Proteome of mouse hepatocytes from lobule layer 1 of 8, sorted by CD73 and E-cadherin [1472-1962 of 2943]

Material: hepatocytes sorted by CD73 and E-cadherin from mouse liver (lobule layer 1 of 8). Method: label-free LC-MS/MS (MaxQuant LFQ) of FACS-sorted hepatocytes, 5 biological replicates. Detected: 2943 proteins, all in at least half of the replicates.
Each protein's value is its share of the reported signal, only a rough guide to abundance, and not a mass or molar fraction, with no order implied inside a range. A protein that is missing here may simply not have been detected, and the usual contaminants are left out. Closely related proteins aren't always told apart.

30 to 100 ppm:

| gene | name |
| --- | --- |
| Ahsa1 | Activator of 90 kDa heat shock protein ATPase homolog 1 |
| Aimp2 | Aminoacyl tRNA synthase complex-interacting multifunctional protein 2 |
| Akap1 | A-kinase anchor protein 1, mitochondrial |
| Blmh | Bleomycin hydrolase |
| Chd4 | Chromodomain-helicase-DNA-binding protein 4 |
| Ctsc | Dipeptidyl peptidase 1 |
| Cyp4f15 | Cyp4f15 protein |
| Dad1 | Dolichyl-diphosphooligosaccharide--protein glycosyltransferase subunit DAD1 |
| Ecsit | Evolutionarily conserved signaling intermediate in Toll pathway, mitochondrial |
| Eif3d | Eukaryotic translation initiation factor 3 subunit D |
| Eif3h | Eukaryotic translation initiation factor 3 subunit H |
| Eif3m | Eukaryotic translation initiation factor 3 subunit M |
| Flot2 | Flotillin-2 |
| G3bp2 | Ras GTPase-activating protein-binding protein 2 |
| Gale | UDP-glucose 4-epimerase |
| Gorasp2 | Golgi reassembly-stacking protein 2 |
| Hdgf | Hepatoma-derived growth factor |
| Hmgcs1 | Hydroxymethylglutaryl-CoA synthase, cytoplasmic |
| Hnrnpul1 | Heterogeneous nuclear ribonucleoprotein U-like protein 1 |
| Mbl2 | Mannose-binding protein C |
| Mpdu1 | Mannose-P-dolichol utilization defect 1 protein |
| Mrps34 | Small ribosomal subunit protein mS34 |
| Mrps9 | Small ribosomal subunit protein uS9m |
| Mtco1 | Cytochrome c oxidase subunit 1 |
| Mtpn | Myotrophin |
| Myo1d | Unconventional myosin-Id |
| Nbas | Neuroblastoma amplified sequence |
| Ninj1 | Ninjurin-1 |
| Nln | Neurolysin, mitochondrial |
| Nsfl1c | NSFL1 cofactor p47 |
| Nup85 | Nuclear pore complex protein Nup85 |
| Pam16 | Mitochondrial import inner membrane translocase subunit TIM16 |
| Pctp | Phosphatidylcholine transfer protein |
| Pdlim5 | PDZ and LIM domain protein 5 |
| Pex1 | Peroxisomal ATPase PEX1 |
| Plaa | Phospholipase A-2-activating protein |
| Plxnb2 | Plexin-B2 |
| Pmm2 | Phosphomannomutase 2 |
| Ptgr2 | Prostaglandin reductase 2 |
| S100a1 | Protein S100-A1 |
| Sec11a | Signal peptidase complex catalytic subunit SEC11A |
| Septin9 | Septin-9 |
| Slc25a45 | Solute carrier family 25 member 45 |
| Srrt | Serrate RNA effector molecule homolog |
| Them4 | Acyl-coenzyme A thioesterase THEM4 |
| Tpm1 | Tropomyosin alpha-1 chain |
| Tpm3 | Tropomyosin 3, gamma |
| Tubb5 | Tubulin beta-5 chain |
| Twf1 | Twinfilin-1 |
| Tysnd1 | Peroxisomal leader peptide-processing protease |

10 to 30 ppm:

| gene | protein name |
| --- | --- |
| Aacs | Acetoacetyl-CoA synthetase |
| Abcb10 | ATP-binding cassette sub-family B member 10, mitochondrial |
| Abcb8 | Mitochondrial potassium channel ATP-binding subunit |
| Abcf1 | ATP-binding cassette sub-family F member 1 |
| Abhd12 | Lysophosphatidylserine lipase ABHD12 |
| Abhd16a | Phosphatidylserine lipase ABHD16A |
| Abhd3 | Phospholipase ABHD3 |
| Acacb | Acetyl-CoA carboxylase 2 |
| Acin1 | Apoptotic chromatin condensation inducer in the nucleus |
| Acnat1/Acnat2 | Acyl-coenzyme A amino acid N-acyltransferase 1 |
| Acox3 | Peroxisomal acyl-coenzyme A oxidase 3 |
| Acsl4 | Long-chain-fatty-acid--CoA ligase 4 |
| Adi1 | Acireductone dioxygenase |
| Adrm1 | Proteasomal ubiquitin receptor ADRM1 |
| Adss2 | Adenylosuccinate synthetase isozyme 2 |
| Afdn | Afadin |
| Afg3l1 | Mitochondrial inner membrane m-AAA protease component AFG3L1 |
| Akap9 | A-kinase anchor protein 9 |
| Akr1c20 | Akr1c20 protein |
| Alas1 | 5-aminolevulinate synthase, non-specific, mitochondrial |
| Alg5 | Dolichyl-phosphate beta-glucosyltransferase |
| Amfr | E3 ubiquitin-protein ligase AMFR |
| Anxa11 | Annexin A11 |
| Ap1g1 | AP-1 complex subunit gamma-1 |
| Ap2a1 | AP-2 complex subunit alpha-1 |
| Ap2s1 | AP-2 complex subunit sigma |
| Ap3b1 | AP-3 complex subunit beta-1 |
| Apex1 | DNA repair nuclease/redox regulator APEX1 |
| Api5 | Apoptosis inhibitor 5 |
| Apip | Methylthioribulose-1-phosphate dehydratase |
| Apoc1 | Apolipoprotein C-I |
| Arf4 | ADP-ribosylation factor 4 |
| Arf5 | ADP-ribosylation factor 5 |
| Arfgap2 | ADP-ribosylation factor GTPase-activating protein 2 |
| Armc1 | Armadillo repeat-containing protein 1 |
| Arpc5l | Actin-related protein 2/3 complex subunit 5-like protein |
| Atp6v0d1 | V-type proton ATPase subunit d 1 |
| Atp6v1h | V-type proton ATPase subunit H |
| Azgp1 | Zinc-alpha-2-glycoprotein |
| Bag3 | BAG family molecular chaperone regulator 3 |
| Banf1 | Barrier-to-autointegration factor |
| Bche | Cholinesterase |
| Bclaf1 | Bcl-2-associated transcription factor 1 |
| Bicral | BRD4-interacting chromatin-remodeling complex-associated protein-like |
| Bnip1 | Vesicle transport protein SEC20 |
| Bola1 | BolA-like protein 1 |
| Bola3 | BolA-like protein 3 |
| Btd | Biotinidase |
| Bzw1 | eIF5-mimic protein 2 |
| C8a | Complement component C8 alpha chain |
| C8g | Complement component C8 gamma chain |
| Ca2 | Carbonic anhydrase 2 |
| Cacybp | Calcyclin-binding protein |
| Capns1 | Calpain small subunit 1 |
| Capza1 | F-actin-capping protein subunit alpha-1 |
| Cars1 | Cysteine--tRNA ligase, cytoplasmic |
| Cast | Calpastatin |
| Ccdc51 | Mitochondrial potassium channel |
| Ccs | Copper chaperone for superoxide dismutase |
| Cd1d1/Cd1d2 | Antigen-presenting glycoprotein CD1d1 |
| Cd81 | CD81 antigen |
| Cdc42bpb | Serine/threonine-protein kinase MRCK beta |
| Cdc5l | Cell division cycle 5-like protein |
| Cdh2 | Cadherin-2 |
| Cdv3 | Protein CDV3 |
| Ceacam1 | Cell adhesion molecule CEACAM1 |
| Celf1 | CUGBP Elav-like family member 1 |
| Chordc1 | Cysteine and histidine-rich domain-containing protein 1 |
| Chp1 | Calcineurin B homologous protein 1 |
| Cisd2 | CDGSH iron-sulfur domain-containing protein 2 |
| Clic4 | Chloride intracellular channel protein 4 |
| Clint1 | Clathrin interactor 1 |
| Clmn | Calmin |
| Clu | Clusterin |
| Cnpy3 | Protein canopy homolog 3 |
| Coa3 | Cytochrome c oxidase assembly factor 3 homolog, mitochondrial |
| Coa6 | Cytochrome c oxidase assembly factor 6 homolog |
| Colgalt1 | Procollagen galactosyltransferase 1 |
| Cops2 | COP9 signalosome complex subunit 2 |
| Cops4 | COP9 signalosome complex subunit 4 |
| Copz1 | Coatomer subunit zeta-1 |
| Coro1c | Coronin-1C |
| Cox17 | Cytochrome c oxidase copper chaperone |
| Cox20 | Cytochrome c oxidase assembly protein COX20, mitochondrial |
| Cp | Ceruloplasmin |
| Cpap | Centrosomal P4.1-associated protein |
| Cpne3 | Copine-3 |
| Cpsf6 | Cleavage and polyadenylation specificity factor subunit 6 |
| Creld1 | Protein disulfide isomerase Creld1 |
| Crip2 | Cysteine-rich protein 2 |
| Csnk2a1 | Casein kinase II subunit alpha |
| Ctsl | Procathepsin L |
| Ctss | Cathepsin S |
| Cxadr | Coxsackievirus and adenovirus receptor homolog |
| Cyfip1/Cyfip2 | Cytoplasmic FMR1-interacting protein 1 |
| Cyp2c55 | Cytochrome P450 2C55 |
| Cyp4f13 | Cytochrome P450 CYP4F13 |
| Dap | Death-associated protein 1 |
| Dazap1 | DAZ-associated protein 1 |
| Dcaf8 | DDB1- and CUL4-associated factor 8 |
| Dcakd | Dephospho-CoA kinase domain-containing protein |
| Ddx17 | Probable ATP-dependent RNA helicase DDX17 |
| Ddx3y | ATP-dependent RNA helicase DDX3Y |
| Ddx6 | Probable ATP-dependent RNA helicase DDX6 |
| Dera | Deoxyribose-phosphate aldolase |
| Dhcr7 | 7-dehydrocholesterol reductase |
| Dhrs7l | Dehydrogenase/reductase 7 like 1 |
| Dnah14 | Dynein, axonemal, heavy chain 14 |
| Dnajb12 | DnaJ homolog subfamily B member 12 |
| Dnajc19 | Mitochondrial import inner membrane translocase subunit TIM14 |
| Dnm2 | Dynamin-2 |
| Dpm1 | Dolichol-phosphate mannosyltransferase subunit 1 |
| Efcab3 | EF-hand calcium binding domain 3 |
| Efhd2 | EF-hand domain-containing protein D2 |
| Eif1ax | Eukaryotic translation initiation factor 1A, X-chromosomal |
| Eif2a | Eukaryotic translation initiation factor 2A |
| Eif3g | Eukaryotic translation initiation factor 3 subunit G |
| Eif3j1/Eif3j2 | Eukaryotic translation initiation factor 3 subunit J-A |
| Eif3k | Eukaryotic translation initiation factor 3 subunit K |
| Eif4e | Eukaryotic translation initiation factor 4E |
| Eif4h | Eukaryotic translation initiation factor 4H |
| Eif5b | Eukaryotic translation initiation factor 5B |
| Eif6 | Eukaryotic translation initiation factor 6 |
| Eloc | Elongin-C |
| Emc7 | Endoplasmic reticulum membrane protein complex subunit 7 |
| Epb41l5 | Band 4.1-like protein 5 |
| Epn1 | Epsin-1 |
| Erg28 | Ergosterol biosynthetic protein 28 homolog |
| Ergic1 | Endoplasmic reticulum-Golgi intermediate compartment protein 1 |
| Ermp1 | Endoplasmic reticulum metallopeptidase 1 |
| Esyt1 | Extended synaptotagmin-1 |
| Etf1 | Eukaryotic peptide chain release factor subunit 1 |
| Etfrf1 | Electron transfer flavoprotein regulatory factor 1 |
| Etnppl | Ethanolamine-phosphate phospho-lyase |
| F2 | Prothrombin |
| Fam234a | Protein FAM234A |
| Fam98c | Family with sequence similarity 98, member C |
| Farp2 | FERM, ARHGEF and pleckstrin domain-containing protein 2 |
| Fcgrt | IgG receptor FcRn large subunit p51 |
| Fermt2 | Fermitin family homolog 2 |
| Fkbp11 | Peptidyl-prolyl cis-trans isomerase FKBP11 |
| Fkbp1a | Peptidyl-prolyl cis-trans isomerase FKBP1A |
| Fndc3a | Fibronectin type-III domain-containing protein 3A |
| Fus | RNA-binding protein FUS |
| Gar1 | H/ACA ribonucleoprotein complex subunit 1 |
| Gars1 | Glycine--tRNA ligase |
| Gart | Trifunctional purine biosynthetic protein adenosine-3 |
| Gcn1 | Stalled ribosome sensor GCN1 |
| Gfm2 | Ribosome-releasing factor 2, mitochondrial |
| Gfus | GDP-L-fucose synthase |
| Ggact | Gamma-glutamylaminecyclotransferase |
| Glb1 | Beta-galactosidase |
| Glg1 | Golgi apparatus protein 1 |
| Glrx | Glutaredoxin-1 |
| Glrx3 | Glutaredoxin-3 |
| Gltpd2 | Glycolipid transfer protein domain-containing protein 2 |
| Gmppb | Mannose-1-phosphate guanylyltransferase catalytic subunit beta |
| Gnas | Guanine nucleotide-binding protein G(s) subunit alpha isoforms short |
| Gnb1 | Guanine nucleotide-binding protein G(I)/G(S)/G(T) subunit beta-1 |
| Golgb1 | Golgin B1 |
| Golim4 | Golgi integral membrane protein 4 |
| Gosr2 | Golgi SNAP receptor complex member 2 |
| Gpat4 | Glycerol-3-phosphate acyltransferase 4 |
| Gpd1l | Glycerol-3-phosphate dehydrogenase 1-like protein |
| Gsta1 | Glutathione S-transferase A1 |
| Gstm4 | Glutathione S-transferase Mu 4 |
| Hars1 | Histidine--tRNA ligase, cytoplasmic |
| Hdac1 | Histone deacetylase 1 |
| Hdhd2 | Haloacid dehalogenase-like hydrolase domain-containing protein 2 |
| Hgs | Hepatocyte growth factor-regulated tyrosine kinase substrate |
| Hm13 | Signal peptide peptidase |
| Hnrnph1 | Heterogeneous nuclear ribonucleoprotein H |
| Hnrnpr | Heterogeneous nuclear ribonucleoprotein Q |
| Hp1bp3 | Heterochromatin protein 1-binding protein 3 |
| Hras/Nras | GTPase HRas |
| Hrg | Histidine-rich glycoprotein |
| Hsd17b7 | 3-keto-steroid reductase/17-beta-hydroxysteroid dehydrogenase 7 |
| Hspa13 | Heat shock 70 kDa protein 13 |
| Hspb1 | Heat shock protein beta-1 |
| Htra2 | Serine protease HTRA2, mitochondrial |
| Hykk | Hydroxylysine kinase |
| Iba57 | Iron-sulfur cluster assembly factor IBA57, mitochondrial |
| Idi1 | Isopentenyl-diphosphate Delta-isomerase 1 |
| Ido2 | Indoleamine 2,3-dioxygenase 2 |
| Ik | Protein Red |
| Ilvbl | 2-hydroxyacyl-CoA lyase 2 |
| Impa1 | Inositol monophosphatase 1 |
| Insr | Insulin receptor |
| Iscu | Iron-sulfur cluster assembly enzyme ISCU |
| Itih4 | Inter alpha-trypsin inhibitor, heavy chain 4 |
| Itpa | Inosine triphosphate pyrophosphatase |
| Khdrbs1 | KH domain-containing, RNA-binding, signal transduction-associated protein 1 |
| Kng1 | Kininogen-1 |
| Larp1 | La-related protein 1 |
| Lars1 | Leucine--tRNA ligase, cytoplasmic |
| Lclat1 | Lysocardiolipin acyltransferase 1 |
| Ldah | Lipid droplet-associated hydrolase |
| Ldlr | Low-density lipoprotein receptor |
| Lin7c | Protein lin-7 homolog C |
| Lmf1 | Lipase maturation factor 1 |
| Lmf2 | Lipase maturation factor 2 |
| Lpcat3 | Lysophospholipid acyltransferase 5 |
| Lsm8 | U6 snRNA-associated Sm-like protein LSm8 |
| Lypla2 | Acyl-protein thioesterase 2 |
| Lyplal1 | Lysophospholipase-like protein 1 |
| Lyrm4 | LYR motif-containing protein 4 |
| Magoh/Magohb | Protein mago nashi homolog |
| Magt1 | Dolichyl-diphosphooligosaccharide--protein glycosyltransferase subunit MAGT1 |
| Man1a1 | Mannosyl-oligosaccharide 1,2-alpha-mannosidase IA |
| Man2b1 | Lysosomal alpha-mannosidase |
| Maoa | Amine oxidase [flavin-containing] A |
| Map2k2 | Dual specificity mitogen-activated protein kinase kinase 2 |
| Mat2a | S-adenosylmethionine synthase isoform type-2 |
| Mat2b | Methionine adenosyltransferase 2 subunit beta |
| Mcu | Calcium uniporter protein, mitochondrial |
| Mesd | LRP chaperone MESD |
| Metap1 | Methionine aminopeptidase 1 |
| Mfn1 | Mitofusin-1 |
| Mocs3 | Adenylyltransferase and sulfurtransferase MOCS3 |
| Mrpl11 | Large ribosomal subunit protein uL11m |
| Mrpl13 | Large ribosomal subunit protein uL13m |
| Mrpl14 | Large ribosomal subunit protein uL14m |
| Mrpl16 | Large ribosomal subunit protein uL16m |
| Mrpl21 | Large ribosomal subunit protein bL21m |
| Mrpl22 | Large ribosomal subunit protein uL22m |
| Mrpl23 | Large ribosomal subunit protein uL23m |
| Mrpl24 | Large ribosomal subunit protein uL24m |
| Mrpl27 | Large ribosomal subunit protein bL27m |
| Mrpl28 | Large ribosomal subunit protein bL28m |
| Mrpl37 | Large ribosomal subunit protein mL37 |
| Mrpl38 | Large ribosomal subunit protein mL38 |
| Mrpl39 | Large ribosomal subunit protein mL39 |
| Mrpl4 | Large ribosomal subunit protein uL4m |
| Mrpl40 | Large ribosomal subunit protein mL40 |
| Mrpl44 | Large ribosomal subunit protein mL44 |
| Mrpl45 | Large ribosomal subunit protein mL45 |
| Mrpl46 | Large ribosomal subunit protein mL46 |
| Mrpl47 | Large ribosomal subunit protein uL29m |
| Mrpl9 | Large ribosomal subunit protein bL9m |
| Mrps15 | Small ribosomal subunit protein uS15m |
| Mrps18b | Small ribosomal subunit protein mS40 |
| Mrps24 | Small ribosomal subunit protein uS3m |
| Mrps26 | Small ribosomal subunit protein mS26 |
| Mrps28 | Small ribosomal subunit protein bS1m |
| Mrps31 | Small ribosomal subunit protein mS31 |
| Mrps35 | Small ribosomal subunit protein mS35 |
| Mrps5 | Small ribosomal subunit protein uS5m |
| Mrps7 | Small ribosomal subunit protein uS7m |
| Mrrf | Ribosome-recycling factor, mitochondrial |
| Msmo1 | Methylsterol monooxygenase 1 |
| Mtch1 | Mitochondrial carrier homolog 1 |
| Mthfsl | 5-formyltetrahydrofolate cyclo-ligase |
| Mtif2 | Translation initiation factor IF-2, mitochondrial |
| Mtnd1 | NADH-ubiquinone oxidoreductase chain 1 |
| Myg1 | MYG1 exonuclease |
| Myo18a | Unconventional myosin-XVIIIa |
| Myo1c | Unconventional myosin-Ic |
| Naglu | Alpha-N-acetylglucosaminidase |
| Nap1l1 | Nucleosome assembly protein 1-like 1 |
| Nars2 | Asparaginyl-tRNA synthetase |
| Nceh1 | Neutral cholesterol ester hydrolase 1 |
| Ndufaf1 | Complex I intermediate-associated protein 30, mitochondrial |
| Nedd8 | Ubiquitin-like protein NEDD8 |
| Nfu1 | NFU1 iron-sulfur cluster scaffold homolog, mitochondrial |
| Nif3l1 | NIF3-like protein 1 |
| Nme3 | Nucleoside diphosphate kinase 3 |
| Nmt1 | Glycylpeptide N-tetradecanoyltransferase 1 |
| Npc1 | NPC intracellular cholesterol transporter 1 |
| Nploc4 | Nuclear protein localization protein 4 homolog |
| Nsf | Vesicle-fusing ATPase |
| Nudt8 | Mitochondrial coenzyme A diphosphatase NUDT8 |
| Orm1 | Alpha-1-acid glycoprotein 1 |
| Os9 | Protein OS-9 |
| Oxa1l | Mitochondrial inner membrane protein OXA1L |
| Oxnad1 | Oxidoreductase NAD-binding domain-containing protein 1 |
| Pabpn1 | Polyadenylate-binding protein 2 |
| Pacsin2 | Protein kinase C and casein kinase substrate in neurons protein 2 |
| Pafah1b1 | Platelet-activating factor acetylhydrolase IB subunit beta |
| Pals2 | Protein PALS2 |
| Parp9 | Protein mono-ADP-ribosyltransferase PARP9 |
| Pdk1 | [Pyruvate dehydrogenase (acetyl-transferring)] kinase isozyme 1, mitochondrial |
| Pex11b | Peroxisomal membrane protein 11B |
| Pex11g | Peroxisomal membrane protein 11C |
| Pex19 | Peroxisomal biogenesis factor 19 |
| Pex5 | Peroxisomal targeting signal 1 receptor |
| Pgam5 | Serine/threonine-protein phosphatase PGAM5, mitochondrial |
| Pgrmc2 | Membrane-associated progesterone receptor component 2 |
| Phkb | Phosphorylase b kinase regulatory subunit beta |
| Phyhd1 | Phytanoyl-CoA dioxygenase domain-containing protein 1 |
| Pisd | Phosphatidylserine decarboxylase proenzyme, mitochondrial |
| Pitpnb | Phosphatidylinositol transfer protein beta isoform |
| Ppcs | Phosphopantothenate--cysteine ligase |
| Ppm1a | Protein phosphatase 1A |
| Ppm1b | Protein phosphatase 1B |
| Ppox | Protoporphyrinogen oxidase |
| Ppp1cb | Serine/threonine-protein phosphatase PP1-beta catalytic subunit |
| Ppp1r7 | Protein phosphatase 1 regulatory subunit 7 |
| Ppp2ca/Ppp2cb | Serine/threonine-protein phosphatase 2A catalytic subunit alpha isoform |
| Ppt2 | Lysosomal thioesterase PPT2 |
| Prpf40a | Pre-mRNA-processing factor 40 homolog A |
| Prpsap1 | Phosphoribosyl pyrophosphate synthase-associated protein 1 |
| Psmb8 | Proteasome subunit beta type-8 |
| Psmd5 | 26S proteasome non-ATPase regulatory subunit 5 |
| Psmd9 | 26S proteasome non-ATPase regulatory subunit 9 |
| Ptbp3 | Polypyrimidine tract-binding protein 3 |
| Ptprd | Receptor-type tyrosine-protein phosphatase delta |
| Purb | Transcriptional regulator protein Pur-beta |
| Pxmp4 | Peroxisomal membrane protein 4 |
| Pycr3 | Pyrroline-5-carboxylate reductase 3 |
| Q5EBG8 | Uncharacterized protein C1orf50 homolog |
| Q9CYS6 | Uncharacterized protein C2orf72 homolog |
| Rab21 | Ras-related protein Rab-21 |
| Rab3ip | Rab-3A-interacting protein |
| Rab43 | Ras-related protein Rab-43 |
| Rab9a | Ras-related protein Rab-9A |
| Raly | RNA-binding protein Raly |
| Ranbp1 | Ran-specific GTPase-activating protein |
| Ranbp2 | E3 SUMO-protein ligase RanBP2 |
| Rbbp9 | Serine hydrolase RBBP9 |
| Rbm14 | RNA-binding protein 14 |
| Rbm25 | RNA-binding protein 25 |
| Rbm39 | RNA-binding protein 39 |
| Rbm47 | RNA-binding protein 47 |
| Rexo2 | Oligoribonuclease, mitochondrial |
| Rhot1 | Mitochondrial Rho GTPase 1 |
| Rhot2 | Mitochondrial Rho GTPase 2 |
| Rnase4 | Ribonuclease 4 |
| Rnaset2b/Rnaset2a | Ribonuclease T2-B |
| Rnf213 | E3 ubiquitin-protein ligase RNF213 |
| Romo1 | Reactive oxygen species modulator 1 |
| Rps27 | Small ribosomal subunit protein eS27 |
| Rpusd3 | Mitochondrial mRNA pseudouridine synthase Rpusd3 |
| Rtn3 | Reticulon-3 |
| Ruvbl1 | RuvB-like 1 |
| Ruvbl2 | RuvB-like 2 |
| Sacs | Sacsin |
| Safb | Scaffold attachment factor B1 |
| Sar1a | Small COPII coat GTPase SAR1A |
| Sbds | Ribosome maturation protein SBDS |
| Scamp3 | Secretory carrier-associated membrane protein 3 |
| Sco1 | Protein SCO1 homolog, mitochondrial |
| Scrn3 | Secernin-3 |
| Sec13 | Protein SEC13 homolog |
| Sec16a | Protein transport protein Sec16A |
| Sec16b | Protein transport protein Sec16B |
| Sec61g | Protein transport protein Sec61 subunit gamma |
| Sel1l | Protein sel-1 homolog 1 |
| Selenof | Selenoprotein F |
| Selenoo | Protein adenylyltransferase SelO, mitochondrial |
| Selenot | Thioredoxin reductase-like selenoprotein T |
| Sepsecs | O-phosphoseryl-tRNA(Sec) selenium transferase |
| Septin2 | Septin-2 |
| Septin7 | Septin-7 |
| Serpina1b | Alpha-1-antitrypsin 1-2 |
| Serping1 | Plasma protease C1 inhibitor |
| Set | Protein SET |
| Sf3a3 | Splicing factor 3A subunit 3 |
| Sf3b2 | Splicing factor 3B subunit 2 |
| Sfxn5 | Sideroflexin-5 |
| Sh3bgrl | Adapter Sh3bgrl |
| Siae | Sialate O-acetylesterase |
| Sigmar1 | Sigma non-opioid intracellular receptor 1 |
| Sirt3 | NAD-dependent protein deacetylase sirtuin-3 |
| Slc16a7 | Monocarboxylate transporter 2 |
| Slc25a16 | Solute carrier family 25 member 16 |
| Slc25a25 | Mitochondrial adenyl nucleotide antiporter SLC25A25 |
| Slc29a1 | Equilibrative nucleoside transporter 1 |
| Slc39a7 | Zinc transporter SLC39A7 |
| Slc4a4 | Electrogenic sodium bicarbonate cotransporter 1 |
| Slco2b1 | Solute carrier organic anion transporter family member 2B1 |
| Smc1a | Structural maintenance of chromosomes protein 1A |
| Smpd2 | Sphingomyelin phosphodiesterase 2 |
| Snap23 | Synaptosomal-associated protein 23 |
| Snrpa1 | U2 small nuclear ribonucleoprotein A' |
| Snrpb2 | U2 small nuclear ribonucleoprotein B'' |
| Snrpe | Small nuclear ribonucleoprotein E |
| Snx2 | Sorting nexin-2 |
| Snx3 | Sorting nexin-3 |
| Sorbs1 | Sorbin and SH3 domain-containing protein 1 |
| Sorbs2 | Sorbin and SH3 domain-containing protein 2 |
| Spcs3 | Signal peptidase complex subunit 3 |
| Spg7 | Mitochondrial inner membrane m-AAA protease component paraplegin |
| Sptbn4 | Spectrin beta chain |
| Srm | Spermidine synthase |
| Srrm2 | Serine/arginine repetitive matrix protein 2 |
| Srsf6 | Serine/arginine-rich splicing factor 6 |
| Stard5 | StAR-related lipid transfer protein 5 |
| Stx8 | Syntaxin-8 |
| Supv3l1 | ATP-dependent RNA helicase SUPV3L1, mitochondrial |
| Tars2 | Threonine--tRNA ligase, mitochondrial |
| Tbcel | Tubulin-specific chaperone cofactor E-like protein |
| Tbrg4 | FAST kinase domain-containing protein 4 |
| Tex264 | Testis-expressed protein 264 homolog |
| Tfg | TFG protein |
| Tha1 | L-threonine aldolase |
| Thrsp | Thyroid hormone-inducible hepatic protein |
| Timm17b | Mitochondrial import inner membrane translocase subunit Tim17-B |
| Timm23 | Mitochondrial import inner membrane translocase subunit Tim23 |
| Tjp1 | Tight junction protein 1 |
| Tjp2 | Tight junction protein 2 |
| Tm9sf4 | Transmembrane 9 superfamily member 4 |
| Tmed4 | Transmembrane emp24 domain-containing protein 4 |
| Tmed5 | Transmembrane emp24 domain-containing protein 5 |
| Tmem11 | Transmembrane protein 11, mitochondrial |
| Tmem120a | Transmembrane protein 120A |
| Tmem126a | Transmembrane protein 126A |
| Tmem14c | Transmembrane protein 14C |
| Tmem19 | Transmembrane protein 19 |
| Tmem97 | Sigma intracellular receptor 2 |
| Tmpo | Lamina-associated polypeptide 2, isoforms beta/delta/epsilon/gamma |
| Tmx1 | Thioredoxin-related transmembrane protein 1 |
| Tmx2 | Thioredoxin-related transmembrane protein 2 |
| Tmx3 | Protein disulfide-isomerase TMX3 |
| Tomm5 | Mitochondrial import receptor subunit TOM5 homolog |
| Top1 | DNA topoisomerase 1 |
| Tor1aip1 | Torsin-1A-interacting protein 1 |
| Tpd52l2 | Tumor protein D54 |
| Trabd | TraB domain-containing protein |
| Trim14 | Tripartite motif-containing protein 14 |
| Trim28 | Transcription intermediary factor 1-beta |
| Txndc17 | Thioredoxin domain-containing protein 17 |
| U2af1/U2af1l4 | Splicing factor U2AF 35 kDa subunit |
| U2af2 | Splicing factor U2AF 65 kDa subunit |
| U2surp | U2 snRNP-associated SURP motif-containing protein |
| Uba52/Ubb/Ubc | Ubiquitin-ribosomal protein eL40 fusion protein |
| Ubap2l | Ubiquitin-associated protein 2-like |
| Ube2d2/Ube2d3 | Ubiquitin-conjugating enzyme E2 D2 |
| Ube2v2/Ube2v1 | Ubiquitin-conjugating enzyme E2 variant 2 |
| Ufc1 | Ubiquitin-fold modifier-conjugating enzyme 1 |
| Ufm1 | Ubiquitin-fold modifier 1 |
| Ufsp2 | Ufm1-specific protease 2 |
| Ugt2a1/Ugt2a2 | UDP-glucuronosyltransferase 2A1 |
| Urad | 2-oxo-4-hydroxy-4-carboxy-5-ureidoimidazoline decarboxylase |
| Usp10 | Ubiquitin carboxyl-terminal hydrolase 10 |
| Usp14 | Ubiquitin carboxyl-terminal hydrolase 14 |
| Vps13c | Intermembrane lipid transfer protein VPS13C |
| Vps29 | Vacuolar protein sorting-associated protein 29 |
| Xpnpep3 | Xaa-Pro aminopeptidase 3 |
| Yars1 | Tyrosine--tRNA ligase, cytoplasmic |
| Yars2 | Tyrosine--tRNA ligase, mitochondrial |
| Ywhah | 14-3-3 protein eta |